== Homo sapiens DDA1 – DET1- and DDB1-associated protein 1 (entries 1 to 173 of 346) ==

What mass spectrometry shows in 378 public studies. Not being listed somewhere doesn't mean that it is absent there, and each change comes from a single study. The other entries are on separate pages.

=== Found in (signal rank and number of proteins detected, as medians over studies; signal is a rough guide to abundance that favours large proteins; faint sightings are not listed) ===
blastocyst | rank 900 of 5800 (1 study)
glioblastoma primary cells | rank 730 of 3200 (1 study)
MAST109 cells | rank 1500 of 8700 (1 study)
Merkel cell carcinoma xenograft tumor (Homo sapiens with Mus musculus) | rank 2100 of 11000 (1 study)
soleus muscle | rank 1500 of 5800 (1 study)
KCNR cells | rank 1900 of 8700 (1 study)
double-positive cells | rank 1700 of 5800 (1 study)
neurons | rank 1700 of 5800 (1 study)
T-ALL cells | rank 2000 of 7500 (1 study)
Mast97 cells | rank 2200 of 8700 (1 study)
SeAx cells | rank 1500 of 3500 (1 study)
low-grade serous ovarian carcinoma cell lines | rank 1900 of 5500 (1 study)
melanoma cells | rank 2300 of 7400 (1 study)
mobilized peripheral blood CD34+ cells | rank 2600 of 8300 (1 study)
embryonic stem cells | rank 2600 of 8400 (2 studies, 1600 to 3700)
A375R cells | rank 2200 of 5600 (1 study)
lymphoma cell lines | rank 2800 of 9100 (1 study)
fibroblasts (Homo sapiens with Human betaherpesvirus 5) | rank 2500 of 6900 (1 study)
HEK293 Flp-In cells | rank 2800 of 8400 (1 study)
U937 cells | rank 2500 of 6400 (1 study)
LPS141 cells | rank 2500 of 6600 (1 study)
PC-3 cells | rank 2700 of 7500 (5 studies, 2300 to 3500)
Flp-In 293 cells | rank 2800 of 7700 (1 study)
osteosarcoma cells | rank 2700 of 7100 (1 study)
LNCaP AI cells | rank 2600 of 6700 (1 study)
MelJuSo cells | rank 2600 of 6700 (1 study)
Ramos cells | rank 2700 of 6800 (1 study)
giant cell tumor of bone cells | rank 2700 of 7000 (1 study)
U1 cells (Homo sapiens with Human immunodeficiency virus 1) | rank 2600 of 6400 (1 study)
T-REx-293 cells | rank 3100 of 8900 (1 study)
SNU-C5 cells (Homo sapiens with Escherichia coli) | rank 3200 of 9100 (1 study)
leukemic stem/progenitor cells | rank 3000 of 7800 (1 study)
MCF7 and T47D cells | rank 2900 of 7400 (1 study)
neural stem cells | rank 3100 of 8400 (2 studies, 2200 to 4100)
BeWo b30 cells | rank 2200 of 4000 (1 study)
SUM159PT cells | rank 2800 of 6800 (2 studies, 2200 to 3500)
articular chondrocytes | rank 3000 of 7200 (1 study)
bone marrow mesenchymal stem cells | rank 2900 of 7100 (1 study)
colon cancer cells | rank 2800 of 6100 (1 study)
diffuse intrinsic pontine glioma cells | rank 2200 of 3800 (1 study)
SNU-C5 cells | rank 3200 of 8000 (1 study)
OVCAR-8 cells | rank 2800 of 6000 (1 study)
MM.1S cells | rank 3000 of 6800 (5 studies, 2200 to 5500)
pancreatic islets | rank 3000 of 6900 (1 study)
Flp-In T-REx 293 cells | rank 3300 of 8300 (1 study)
bone marrow plasma cells | rank 2400 of 4400 (2 studies, 1500 to 3300)
OV81.2 cells | rank 3100 of 7200 (1 study)
LP-1 cells | rank 3300 of 8100 (1 study)
SK-MEL-147 cells | rank 3300 of 8000 (1 study)
THP-1 cells | rank 2900 of 6100 (5 studies, 1900 to 4200)
BE(2)-C cells | rank 3200 of 7400 (1 study)
H460 cells | rank 3000 of 6500 (1 study)
cerebral organoids | rank 3200 of 7300 (2 studies, 3000 to 3400)
MD55A3 cells | rank 3300 of 7700 (1 study)
K029A cells | rank 3100 of 6600 (1 study)
MOLT-4 cells | rank 2800 of 5600 (2 studies, 2800 to 2900)
osteoblasts | rank 3200 of 7100 (1 study)
Caki-1 cells | rank 2200 of 3400 (1 study)
hematopoietic stem cells | rank 2300 of 3500 (1 study)
NT2-D1 cells | rank 2700 of 4800 (1 study)
RKO cells | rank 3300 of 7300 (2 studies, 2900 to 3800)
pancreatic cancer cells | rank 3100 of 6300 (1 study)
A431 cells | rank 3500 of 7900 (3 studies, 2500 to 4300)
CD4+ CAR-T cells | rank 2800 of 5100 (1 study)
iPSC-derived dopaminergic neurons | rank 3700 of 8800 (1 study)
A375 cells | rank 3400 of 7400 (6 studies, 940 to 6100)
Huh7 cells | rank 3400 of 7400 (7 studies, 2500 to 5800)
prostate cancer organoids | rank 3400 of 7100 (1 study)
H1299 cells | rank 3500 of 7500 (2 studies, 2900 to 4100)
HK-2 cells (Homo sapiens with Severe acute respiratory syndrome coronavirus 2) | rank 2700 of 4300 (1 study)
HCT116 cells | rank 3300 of 6700 (15 studies, middle half 2600 to 3700)
dermal fibroblasts | rank 3200 of 5800 (4 studies, 2000 to 5200)
HEK293T cells | rank 3500 of 7000 (20 studies, middle half 2700 to 4100)
Jurkat cells | rank 3300 of 6500 (11 studies, middle half 2000 to 4200)
HL-60 cells | rank 3100 of 5600 (2 studies, 3100 to 3200)
OPM-2 cells | rank 3800 of 8100 (1 study)
jejunal enteroids | rank 3400 of 6700 (1 study)
SW1463 cells | rank 3900 of 8600 (1 study)
HFFF-TERT fibroblasts (Homo sapiens with human cytomegalovirus) | rank 3600 of 7300 (1 study)
SK-MEL-2 cells | rank 3400 of 6600 (1 study)
iPSC-derived macrophages | rank 4000 of 9100 (1 study)
fibroblasts | rank 3700 of 7600 (1 study)
lung | rank 4200 of 9800 (2 studies, 2700 to 5700)
SH-SY5Y cells | rank 3700 of 7500 (9 studies, middle half 2700 to 4300)
exocrine pancreas | rank 3500 of 6700 (1 study)
neuroblastoma cells | rank 2700 of 3800 (1 study)
T24 cells | rank 3400 of 6100 (2 studies, 920 to 5800)
cultured cancer cells | rank 3900 of 8300 (1 study)
PSN1 cells | rank 4100 of 8900 (1 study)
peripheral blood mononuclear cells | rank 3500 of 6600 (1 study)
anterior lens capsule | rank 3200 of 5500 (1 study)
DAOY cells | rank 3700 of 7000 (1 study)
T cells | rank 3200 of 5300 (2 studies, 3000 to 3300)
SK-N-BE(2)-C cells | rank 3000 of 4700 (1 study)
luminal progenitor cells | rank 3400 of 5800 (1 study)
iPSC-derived neuronal cells | rank 3800 of 7600 (1 study)
HEK293 cells | rank 3700 of 7100 (24 studies, middle half 2500 to 4200)
iPSC-derived astrocytes (Homo sapiens with JC polyomavirus) | rank 3800 of 7600 (1 study)
THP-1 macrophages | rank 3300 of 5500 (2 studies, 2900 to 3700)
telencephalic organoids | rank 3400 of 5900 (1 study)
NCI-H1975 cells | rank 3900 of 7900 (1 study)
SW620 cells | rank 3600 of 6700 (2 studies, 2900 to 4300)
MDA-MB-468 cells | rank 4600 of 11000 (1 study)
KMS-34 cells | rank 3000 of 4700 (1 study)
SW480 cells | rank 3800 of 7400 (4 studies, 3100 to 5300)
DKFZ-BT66 cells | rank 3400 of 5700 (1 study)
Hep3B2.1-7 cells | rank 3600 of 6600 (1 study)
SNU-423 cells | rank 3700 of 6600 (1 study)
EA.hy926 cells | rank 4000 of 7900 (2 studies, 4000 to 4100)
RC-K8 cells | rank 4000 of 7800 (1 study)
KM12C cells | rank 3700 of 6800 (1 study)
HaCaT cells | rank 4300 of 9000 (2 studies, 4200 to 4400)
NB1 cells | rank 4200 of 8300 (2 studies, 2500 to 5800)
testis | rank 3500 of 5700 (1 study)
22Rv1 cells | rank 3800 of 7000 (2 studies, 3200 to 4500)
BLM cells | rank 4000 of 7700 (1 study)
DKFZ-BT40 cells | rank 3500 of 5600 (1 study)
KM12SM cells | rank 3800 of 6700 (1 study)
HepG2 cells | rank 4000 of 7400 (10 studies, middle half 3700 to 4300)
AGS cells | rank 3700 of 6500 (2 studies, 3700 to 3800)
T2 cells | rank 3200 of 4700 (1 study)
Huh7 cells (Homo sapiens with MERS coronavirus) | rank 3800 of 6900 (1 study)
ovarian clear cell carcinoma cells | rank 3600 of 6100 (1 study)
K562 cells | rank 3800 of 6500 (12 studies, middle half 3200 to 4400)
KG-1a cells | rank 3600 of 6000 (1 study)
pancreas | rank 3700 of 6200 (1 study)
HT-1080 cells | rank 3900 of 6900 (2 studies, 3000 to 4900)
mesenchymal stem cells | rank 4000 of 7200 (2 studies, 3900 to 4100)
cancer cell lines | rank 3900 of 6900 (2 studies, 3700 to 4100)
PANC-1 cells | rank 4400 of 8500 (2 studies, 4000 to 4700)
MIA PaCa-2 cells | rank 3900 of 6800 (5 studies, 3100 to 4300)
neural progenitor cells | rank 4000 of 7300 (3 studies, 1400 to 4400)
T47D cells | rank 3900 of 6900 (1 study)
U-87 MG cells | rank 4200 of 7900 (2 studies, 3200 to 5200)
HAP1 cells | rank 4100 of 7400 (4 studies, 2700 to 4200)
HFFF2 cells (Homo sapiens with Human betaherpesvirus 5) | rank 4000 of 6800 (1 study)
SW1990 cells | rank 4000 of 7000 (1 study)
Huh7 cells (Homo sapiens with SARS coronavirus) | rank 3900 of 6500 (1 study)
cortical organoids | rank 3400 of 4900 (1 study)
Calu-3 cells | rank 4200 of 7400 (1 study)
SEM cells | rank 4400 of 8100 (1 study)
adrenal gland | rank 4000 of 6900 (2 studies, 3800 to 4300)
U2OS cells | rank 4200 of 7400 (7 studies, 3400 to 5100)
MCF7 cells | rank 4100 of 7200 (11 studies, middle half 3400 to 4400)
GAMG cells | rank 4200 of 7400 (1 study)
BT-20 cells | rank 4400 of 8100 (1 study)
MDA-MB-231 cells | rank 3800 of 6000 (12 studies, middle half 2900 to 4300)
stem cell-derived cerebral organoids | rank 3700 of 5600 (1 study)
A549 cells (Homo sapiens with Severe acute respiratory syndrome coronavirus 2) | rank 3800 of 6000 (2 studies, 3200 to 4500)
endothelial colony forming cells | rank 4500 of 8300 (1 study)
pancreatic tumor | rank 4500 of 8200 (2 studies, 4100 to 4800)
synovial membrane | rank 4100 of 7000 (1 study)
SKOV3-IP1 cells | rank 3900 of 6300 (1 study)
AML cells | rank 3700 of 5700 (1 study)
BT-474 cells | rank 4400 of 8000 (2 studies, 3500 to 5400)
HPAC cells | rank 3900 of 6100 (1 study)
kidney tubular epithelial cells | rank 4800 of 9200 (1 study)
jejunal enterocytes | rank 3900 of 6200 (1 study)
A2780 cells | rank 4400 of 7600 (2 studies, 3800 to 5000)
OVCAR-3 cells | rank 4700 of 8700 (2 studies, 3700 to 5700)
iPSC-derived cardiomyocytes | rank 4000 of 6200 (3 studies, 3200 to 5800)
SET-2 cells | rank 3900 of 5900 (1 study)
CD8+ CAR-T cells | rank 4000 of 6400 (1 study)
trophectoderm-like cells | rank 4700 of 8600 (1 study)
CD34+ hematopoietic stem/progenitor cells | rank 4300 of 7000 (1 study)
A549 cells | rank 4500 of 7700 (8 studies, middle half 3700 to 4800)
renal proximal tubular epithelial cells | rank 4100 of 6400 (1 study)
NB4 cells | rank 3900 of 6000 (1 study)
HUVEC | rank 4600 of 7900 (2 studies, 4200 to 4900)
glioblastoma cells | rank 4200 of 6800 (4 studies, 2300 to 4700)
renal proximal tubular epithelial cells (Homo sapiens with BK polyomavirus) | rank 4100 of 6400 (1 study)
H441 cells | rank 4500 of 7700 (2 studies, 4200 to 4900)
HEL92.1.7 cells | rank 4000 of 5800 (1 study)